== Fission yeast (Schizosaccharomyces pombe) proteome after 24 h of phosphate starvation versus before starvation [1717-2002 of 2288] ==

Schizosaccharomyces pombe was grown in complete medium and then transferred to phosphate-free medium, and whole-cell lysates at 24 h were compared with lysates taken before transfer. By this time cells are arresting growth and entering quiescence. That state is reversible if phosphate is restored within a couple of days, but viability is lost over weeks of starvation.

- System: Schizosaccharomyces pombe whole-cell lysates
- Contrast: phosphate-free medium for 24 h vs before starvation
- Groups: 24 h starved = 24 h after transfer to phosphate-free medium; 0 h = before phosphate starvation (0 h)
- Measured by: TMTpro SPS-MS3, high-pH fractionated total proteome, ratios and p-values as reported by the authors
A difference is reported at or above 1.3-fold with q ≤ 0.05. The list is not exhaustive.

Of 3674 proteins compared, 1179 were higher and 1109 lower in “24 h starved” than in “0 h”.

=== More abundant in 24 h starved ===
gene_name,protein,fold_change,q
atp10,Probable mitochondrial ATPase complex subunit atp10,1.5x,1e-05
msh6,DNA mismatch repair protein msh6,1.5x,0.0001
pyk1,Pyruvate kinase,1.5x,2e-07
tor2,Serine/threonine-protein kinase tor2,1.5x,4e-05
zng1,Zinc-regulated GTPase metalloprotein activator 1,1.5x,3e-05
SPCC24B10.16c,Uncharacterized protein C24B10.16c,1.5x,0.0001
SPAC15E1.04,Probable thymidylate synthase,1.5x,1e-07
uba5,NEDD8-activating enzyme E1 regulatory subunit,1.5x,1e-06
otu1,Putative ubiquitin thioesterase otu1,1.5x,1e-06
png1,Peptide-N(4)-(N-acetyl-beta-glucosaminyl)asparagine amidase,1.5x,5e-06
gid1,GID complex subunit 1,1.5x,2e-07
tuf1,"Elongation factor Tu, mitochondrial",1.5x,7e-09
SPAC23D3.16,Uncharacterized protein C23D3.16,1.5x,0.01
kap111,Importin beta-like protein kap111,1.5x,0.002
sgm1,Protein sgm1,1.5x,0.0007
spn3,Septin homolog spn3,1.5x,2e-07
SPCC663.09c,Uncharacterized oxidoreductase C663.09c,1.5x,8e-08
xdj1,DnaJ protein homolog xdj1,1.5x,0.04
SPAC13C5.01c,Probable proteasome subunit alpha type-3,1.5x,3e-06
klp3,Kinesin-like protein 3,1.5x,8e-06
iec3,INO80 complex subunit 3,1.5x,0.002
brc1,BRCT-containing protein 1,1.5x,0.008
rad32,Double-strand break repair protein rad32,1.5x,8e-05
SPAC105.03c,Uncharacterized transcriptional regulatory protein C105.03c,1.5x,0.002
yop1,Protein yop1,1.5x,9e-06
SPCC1672.09,Probable lipase C1672.09,1.5x,0.0008
pre3,Probable proteasome subunit beta type-1,1.5x,0.0001
pnu1,"Nuclease 1, mitochondrial",1.5x,0.0009
pcm1,mRNA cap guanine-N(7) methyltransferase,1.5x,1e-06
SPAC30C2.08,CUB1 family protein C30C2.08,1.5x,3e-05
SPCC74.02c,Cleavage and polyadenylation factor complex subunit C74.02c,1.5x,0.002
gyp51,GTPase activating protein Gyp51,1.5x,2e-05
pgk1,Phosphoglycerate kinase,1.5x,3e-06
map1,Pheromone receptor transcription activator,1.5x,0.001
slm9,Histone transcription regulator slm9,1.5x,0.002
SPBC1709.19c,NifU-like protein C1709.19c,1.5x,2e-07
pop3,Target of rapamycin complex subunit wat1,1.5x,1e-05
hip1,Protein hir1,1.5x,8e-09
SPCC830.10,Inosine triphosphate pyrophosphatase,1.5x,1e-06
psi1,Protein psi1,1.5x,7e-05
Ess1,UPF0587 protein C2D10.03c,1.5x,0.001
SPBC887.13c,"Putative 3-oxoacyl-[acyl-carrier-protein] synthase, mitochondrial",1.5x,0.0001
arc4,Actin-related protein 2/3 complex subunit 4,1.5x,0.0002
amk2,5'-AMP-activated protein kinase subunit beta,1.5x,0.0007
psc3,Cohesin subunit psc3,1.5x,0.0004
SPAC222.17,Uncharacterized protein C222.17,1.5x,0.02
atf1,Transcription factor atf1,1.5x,1e-06
pex13,Peroxisomal membrane protein pex13,1.5x,0.0002
mia40,Mitochondrial intermembrane space import and assembly protein 40,1.5x,0.005
bet4,Geranylgeranyl transferase type-2 subunit alpha,1.5x,2e-06
fim1,Fimbrin,1.5x,3e-09
mcs4,Response regulator mcs4,1.5x,2e-05
SPAC227.14,Putative uridine kinase C227.14,1.5x,2e-05
ubp4,Probable ubiquitin carboxyl-terminal hydrolase 4,1.5x,0.0003
gas5,"1,3-beta-glucanosyltransferase gas5",1.5x,0.0003
ric1,Guanine nucleotide exchange factor subunit ric1,1.5x,0.004
csn2,COP9 signalosome complex subunit 2,1.5x,3e-06
ure1,Urease,1.5x,3e-08
ypt2,GTP-binding protein ypt2,1.5x,5e-06
SPBC577.03c,N-acetyltransferase 9-like protein,1.5x,9e-05
vps5,Vacuolar protein sorting-associated protein vps5,1.5x,3e-06
ppk29,Serine/threonine-protein kinase ppk29,1.5x,0.0003
alp11,Cell polarity protein alp11,1.5x,0.0003
hxk1,Hexokinase-1,1.5x,2e-05
arg7,Argininosuccinate lyase,1.5x,0.0008
trs120,Transport protein particle subunit trs120,1.5x,9e-06
csx2,Protein csx2,1.5x,3e-06
pfk1,ATP-dependent 6-phosphofructokinase,1.5x,4e-06
ase1,Anaphase spindle elongation protein 1,1.5x,1e-06
tea2,Kinesin-like protein tea2,1.5x,0.0008
syp1,Cytoskeletal protein syp1,1.5x,1e-05
tpi1,Triosephosphate isomerase,1.5x,1e-08
vps66,Putative lysophosphatidic acid:oleoyl-CoA acyltransferase,1.5x,0.0007
ugo1,Mitochondrial fusion and transport protein ugo1,1.5x,2e-06
ufd1,Ubiquitin fusion degradation protein 1,1.5x,1e-07
erm1,Putative endoplasmic reticulum metallopeptidase 1,1.5x,9e-06
THO3,THO complex subunit Tho3,1.5x,9e-05
pet117,"Protein pet117, mitochondrial",1.5x,3e-05
SPBC1683.04,Putative beta-glucosidase,1.5x,0.0002
ppk6,Serine/threonine-protein kinase ppk6,1.5x,2e-05
shq1,Protein shq1,1.5x,0.0005
cox20,"Cytochrome c oxidase assembly protein cox20, mitochondrial",1.5x,1e-06
alp6,Spindle pole body component alp6,1.5x,0.05
SPBC36.02c,Uncharacterized transporter C36.02c,1.5x,0.0004
vps33,Vacuolar protein sorting-associated protein 33,1.5x,0.0003
cox9,"Cytochrome c oxidase subunit 9, mitochondrial",1.5x,7e-05
SPBC1105.08,Transmembrane 9 superfamily protein C1105.08,1.5x,6e-06
clp1,mRNA cleavage and polyadenylation factor clp1,1.5x,1e-05
coq4,"Ubiquinone biosynthesis protein coq4, mitochondrial",1.5x,3e-05
mrpl27,Large ribosomal subunit protein mL41,1.5x,0.003
see1,Protein-lysine N-methyltransferase efm4,1.5x,7e-05
mug151,Meiotically up-regulated gene 151 protein,1.5x,0.001
abp1,ARS-binding protein 1,1.5x,0.0004
SPBC119.12,GRIP domain-containing protein C119.12,1.5x,0.0001
atp11,"Protein atp11, mitochondrial",1.5x,6e-06
SPAC1B1.02c,Uncharacterized kinase C1B1.02c,1.5x,2e-05
SPAC1F3.03,Uncharacterized protein C1F3.03,1.5x,0.003
SPBC530.08,Uncharacterized transcriptional regulatory protein C530.08,1.5x,0.0002
SPCC16C4.10,Probable 6-phosphogluconolactonase,1.5x,1e-06
tam41,"Phosphatidate cytidylyltransferase, mitochondrial",1.5x,0.008
SPBC1709.03,Uncharacterized endoplasmic reticulum membrane protein C1709.03,1.5x,0.002
csh3,Protein csh3,1.5x,4e-05
SPBC1539.07c,Probable S-(hydroxymethyl)glutathione dehydrogenase 1,1.5x,2e-05
fkh1,Peptidyl-prolyl cis-trans isomerase,1.5x,0.01
cof1,Cofilin,1.5x,2e-07
pdf1,Palmitoyl-protein thioesterase-dolichyl pyrophosphate phosphatase fusion 1,1.5x,0.0002
SPCC24B10.03,Uncharacterized protein C24B10.03,1.5x,0.004
shm2,"Serine hydroxymethyltransferase, mitochondrial",1.5x,0.007
pla1,Poly(A) polymerase pla1,1.5x,7e-05
txl1,Thioredoxin-like protein 1,1.5x,2e-07
SPBC530.11c,Uncharacterized transcriptional regulatory protein C530.11c,1.5x,5e-05
hap5,Transcriptional activator hap5,1.4x,4e-06
fmc1,"ATP synthase assembly factor fmc1, mitochondrial",1.4x,2e-05
SPCC550.07,Putative amidase C550.07,1.4x,0.02
apl3,AP-2 complex subunit alpha,1.4x,7e-05
sey1,Protein sey1,1.4x,1e-07
spp27,Upstream activation factor subunit spp27,1.4x,0.001
dep1,Transcriptional regulatory protein dep1,1.4x,0.0004
nuf2,Kinetochore protein nuf2,1.4x,0.006
cdc15,Cell division control protein 15,1.4x,4e-09
sec6,Exocyst complex component sec6,1.4x,2e-05
apl1,AP-2 complex subunit beta,1.4x,8e-05
mug183,Meiotically up-regulated gene 183 protein,1.4x,0.004
cal1,Calnexin homolog,1.4x,0.005
nhp6,Non-histone chromosomal protein 6,1.4x,0.001
SPAC2E11.13c,Obg-like ATPase homolog,1.4x,0.001
SPAPB1E7.01c,Uncharacterized protein PB1E7.01c,1.4x,0.0004
SPCC23B6.01c,Oxysterol-binding protein homolog C23B6.01c,1.4x,3e-07
SPAC1F3.05,Probable ADP-ribosylation factor-binding protein C1F3.05,1.4x,3e-05
SPAC23H3.03c,Nitrogen permease regulator 2 homolog,1.4x,0.006
vam6,Vacuolar morphogenesis protein 6,1.4x,0.0002
bro1,Vacuolar protein-sorting protein bro1,1.4x,7e-06
SPAC10F6.14c,ABC1 family protein C10F6.14c,1.4x,0.05
ucp10,UBX domain-containing protein 10,1.4x,7e-05
cam1,Calmodulin,1.4x,0.0002
cfr1,Cell fusion protein cfr1,1.4x,0.0002
SPBC20F10.02c,UPF0588 membrane protein C20F10.02c,1.4x,0.0004
gal1,Galactokinase,1.4x,9e-06
ppm1,Leucine carboxyl methyltransferase 1,1.4x,5e-05
sap145,Pre-mRNA-splicing factor sap145,1.4x,0.0004
lsd1,Lysine-specific histone demethylase 1,1.4x,7e-06
prp24,U4/U6 snRNA-associated-splicing factor prp24,1.4x,1e-06
SPAC1F7.11c,Uncharacterized transcriptional regulatory protein C1F7.11c,1.4x,0.03

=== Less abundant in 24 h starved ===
symbol,protein_name,fold_change,q
ltv1,Protein LTV1,1.5x,0.0001
trm140,tRNA N(3)-methylcytidine methyltransferase trm140,1.5x,0.0005
scw1,Cell wall integrity protein scw1,1.5x,0.0001
SPAC24H6.13,Uncharacterized membrane protein C24H6.13,1.5x,0.002
nudc,Nuclear movement protein nudc,1.5x,4e-07
ash2,Set1 complex component ash2,1.5x,3e-06
SPAC3A11.13,Probable prefoldin subunit 6,1.5x,0.0001
SPAC4D7.04c,Dehydrodolichyl diphosphate synthase complex subunit SPAC4D7.04c,1.5x,7e-06
sar1,Small COPII coat GTPase sar1,1.5x,0.01
SPBC18E5.13,"Probable translation initiation factor, mitochondrial",1.5x,0.001
SPAC20G4.01,ABC transporter domain-containing protein C20G4.01,1.5x,0.0008
grx3,Monothiol glutaredoxin-3,1.5x,0.003
SPBC18E5.01,Uncharacterized protein C18E5.01,1.5x,4e-05
hri2,Eukaryotic translation initiation factor 2-alpha kinase 2,1.5x,2e-05
SPAC29A4.13,Uncharacterized urease accessory protein UreF-like,1.5x,0.0001
zds1,Protein zds1,1.5x,2e-07
SPBC32H8.01c,UPF0589 protein C32H8.01c,1.5x,0.0002
pi041,Uncharacterized J domain-containing protein C17A3.05c,1.5x,0.006
wos2,Protein wos2,1.5x,7e-05
ade8,Adenylosuccinate lyase,1.5x,5e-05
arm1,N-terminal acetyltransferase B complex subunit arm1,1.5x,7e-05
SPAC3A12.04c,Probable ribonuclease P protein subunit 3,1.5x,0.0002
cdc73,Cell division control protein 73,1.5x,2e-06
SPCC320.06,Uncharacterized protein C320.06,1.5x,0.005
sup45,Eukaryotic peptide chain release factor subunit 1,1.5x,2e-05
cns1,Hsp70/Hsp90 co-chaperone cns1,1.5x,0.004
erb1,Ribosome biogenesis protein erb1,1.5x,0.0005
ppk32,Protein kinase domain-containing protein ppk32,1.5x,6e-07
ftp105,Ubp5-interacting protein ftp105,1.5x,6e-06
SPCC1281.03c,ER membrane protein complex subunit 4,1.5x,0.003
tti1,TEL2-interacting protein 1,1.5x,8e-06
epr1,ER-phagy receptor 1,1.5x,0.04
dad1,DASH complex subunit dad1,1.5x,0.002
SPBC21C3.14c,Uncharacterized protein C21C3.14c,1.5x,0.007
sap49,Spliceosome-associated protein 49,1.5x,0.0005
SPAC926.02,UPF0656 protein C926.02,1.5x,5e-05
SPAC8C9.12c,Uncharacterized mitochondrial carrier C8C9.12c,1.5x,0.0001
SPBC106.12c,Uncharacterized RNA-binding protein C106.12c,1.5x,1e-05
sfr1,Swi5-dependent recombination DNA repair protein 1,1.5x,4e-05
omh6,"O-glycoside alpha-1,2-mannosyltransferase homolog 6",1.5x,0.03
SPBC9B6.11c,Probable RNA exonuclease C9B6.11c,1.5x,4e-06
SPCC191.02c,Probable acetyl-coenzyme A synthetase,1.5x,1e-06
fib1,rRNA 2'-O-methyltransferase fibrillarin,1.5x,4e-07
vsb1,Vacuolar basic amino acid transporter vsb1,1.5x,0.04
SPBC29A3.06,Probable U3 small nucleolar RNA-associated protein 18,1.5x,5e-06
sti1,Heat shock protein sti1 homolog,1.5x,0.0001
mpg1,Mannose-1-phosphate guanyltransferase,1.5x,0.0008
urk1,Uridine kinase,1.5x,6e-08
SPBC1105.01,Uncharacterized protein C1105.01,1.5x,0.04
abp2,ARS-binding protein 2,1.5x,0.001
trm8,tRNA (guanine-N(7)-)-methyltransferase,1.5x,0.004
pan2,PAN2-PAN3 deadenylation complex catalytic subunit pan2,1.5x,9e-05
leu3,2-isopropylmalate synthase,1.5x,4e-05
ctf18,Chromosome transmission fidelity protein 18,1.5x,4e-05
SPBC4B4.01c,Pantothenate kinase,1.5x,0.02
ssp1,Serine/threonine-protein kinase ssp1,1.5x,0.0005
nop10,H/ACA ribonucleoprotein complex subunit nop10,1.5x,0.004
dbp8,ATP-dependent RNA helicase dbp8,1.5x,0.0006
swo1,Heat shock protein 90 homolog,1.5x,2e-08
SPBC354.07c,Oxysterol-binding protein homolog C354.07c,1.5x,0.0004
ura7,CTP synthase,1.5x,2e-07
pld1,Phospholipase D1,1.4x,0.0001
rst2,Zinc finger protein rst2,1.4x,0.0003
ksp1,Serine/threonine-protein kinase ksp1,1.4x,0.0002
drs1,ATP-dependent RNA helicase drs1,1.4x,7e-06
rpc6,Probable DNA-directed RNA polymerase III subunit rpc6,1.4x,0.0004
cta5,Cation-transporting ATPase 5,1.4x,0.03
fma1,Methionine aminopeptidase 1,1.4x,8e-06
SPCC965.10,Uncharacterized transcriptional regulatory protein C965.10,1.4x,0.01
dus1,tRNA-dihydrouridine(16/17) synthase [NAD(P)(+)],1.4x,0.0002
SPAC31A2.10,Uncharacterized protein C31A2.10,1.4x,2e-05
otu2,Ubiquitin thioesterase otu2,1.4x,3e-06
css1,Inositol phosphosphingolipids phospholipase C,1.4x,6e-05
sua7,Transcription initiation factor IIB,1.4x,0.0002
SPAC4F10.19c,Uncharacterized zinc-finger protein C4F10.19c,1.4x,0.004
dbl4,E3 ubiquitin-protein ligase dbl4,1.4x,2e-05
sua1,Sulfate adenylyltransferase,1.4x,7e-05
SPBPB7E8.02,Uncharacterized protein PB7E8.02,1.4x,0.001
nop14,Probable nucleolar complex protein 14,1.4x,1e-05
fnx2,Vacuolar membrane amino acid uptake transporter fnx2,1.4x,0.003
SPBC713.04c,Periodic tryptophan protein 2 homolog,1.4x,0.0001
SPAC9.06c,Methylthioribulose-1-phosphate dehydratase-like protein,1.4x,0.001
swi1,Mating-type switching protein swi1,1.4x,0.0001
idi1,Isopentenyl-diphosphate delta-isomerase,1.4x,5e-06
rib1,Probable GTP cyclohydrolase-2,1.4x,1e-08
spt5,Transcription elongation factor spt5,1.4x,9e-05
ucp12,Putative ATP-dependent RNA helicase ucp12,1.4x,2e-05
rfc4,Replication factor C subunit 4,1.4x,0.002
rpc31,DNA-directed RNA polymerase III subunit rpc31,1.4x,0.02
csl4,Exosome complex component csl4,1.4x,8e-05
prp43,Probable pre-mRNA-splicing factor ATP-dependent RNA helicase prp43,1.4x,9e-06
ght5,High-affinity glucose transporter ght5,1.4x,0.0004
SPAC2E1P5.05,Uncharacterized WD repeat-containing protein C2E1P5.05,1.4x,4e-09
SPAC4F8.11,Uncharacterized WD repeat-containing protein C4F8.11,1.4x,0.007
SPBP35G2.14,Pumilio domain-containing protein P35G2.14,1.4x,0.0001
suc1,Cyclin-dependent kinases regulatory subunit,1.4x,6e-06
rho1,GTP-binding protein rho1,1.4x,2e-05
srp72,Signal recognition particle subunit srp72,1.4x,8e-07
pik1,Phosphatidylinositol 4-kinase pik1,1.4x,0.0001
SPBC839.16,"C-1-tetrahydrofolate synthase, cytoplasmic",1.4x,1e-07
enp2,Ribosome biogenesis protein enp2 homolog,1.4x,2e-06
rnc1,RNA-binding protein rnc1,1.4x,7e-05
coa2,Cytochrome c oxidase assembly factor 2,1.4x,0.003
cwf2,Pre-mRNA-splicing factor cwf2,1.4x,3e-05
bob1,Probable prefoldin subunit 5,1.4x,2e-05
rpb1,DNA-directed RNA polymerase II subunit rpb1,1.4x,4e-09
uba4,Adenylyltransferase and sulfurtransferase uba4,1.4x,0.0002
cwf24,Pre-mRNA-splicing factor cwf24,1.4x,0.0002
rcl1,rRNA processing protein rcl1,1.4x,2e-06
rpn8,26S proteasome regulatory subunit rpn8,1.4x,3e-08
SPBC19F8.05,Small ribosomal subunit protein mS26,1.4x,8e-07
SPBC1711.03,ER membrane protein complex subunit 3,1.4x,3e-05
SPCC126.11c,Uncharacterized RNA-binding protein C126.11c,1.4x,1e-05
bgs1,"1,3-beta-glucan synthase component bgs1",1.4x,9e-06
cms1,Protein cms1,1.4x,0.04
SPBC530.05,Uncharacterized transcriptional regulatory protein C530.05,1.4x,0.01
SPCC126.12,Protein NIF3 homolog,1.4x,2e-06
lys12,Homoisocitrate dehydrogenase,1.4x,3e-06
edc3,Enhancer of mRNA-decapping protein 3,1.4x,0.0006
SPCC1235.04c,Probable FAD synthase,1.4x,3e-05
rhp14,DNA repair protein rad14,1.4x,0.0006
uso1,Intracellular protein transport protein uso1,1.4x,2e-05
SPAC144.16,MIP18 family protein C144.16,1.4x,0.0007
SPBC1198.05,Guanylate kinase,1.4x,4e-06
sec63,Translocation protein sec63,1.4x,1e-05
SPBC21C3.15c,Putative aldehyde dehydrogenase-like protein C21C3,1.4x,0.0004
shk1,Serine/threonine-protein kinase shk1/pak1,1.4x,3e-06
lys2,"Homoaconitase, mitochondrial",1.4x,5e-07
tif225,Translation initiation factor eIF2B subunit epsilon,1.4x,7e-09
img2,Large ribosomal subunit protein mL49,1.4x,0.01
frs2,Phenylalanine--tRNA ligase alpha subunit,1.4x,8e-07
elf1,mRNA export factor elf1,1.4x,5e-06
rrn7,RNA polymerase I-specific transcription initiation factor rrn7,1.4x,0.002
bgs4,"1,3-beta-glucan synthase component bgs4",1.4x,5e-06
rqc1,Ribosome quality control complex subunit 1,1.4x,7e-06
SPAC1399.02,Uncharacterized MFS-type transporter C1399.02,1.4x,0.002
dpb2,DNA polymerase epsilon subunit B,1.4x,8e-05
chr4,Chitin synthase regulatory factor 4,1.4x,2e-05
cyp4,Peptidyl-prolyl cis-trans isomerase B,1.4x,3e-06
tcg1,Single-stranded TG1-3 DNA-binding protein,1.4x,0.0001
oxa102,Mitochondrial inner membrane protein oxa1-2,1.4x,1e-05
SPAC57A10.07,Uncharacterized protein C57A10.07,1.4x,0.001
cdc4,Myosin regulatory light chain cdc4,1.4x,0.02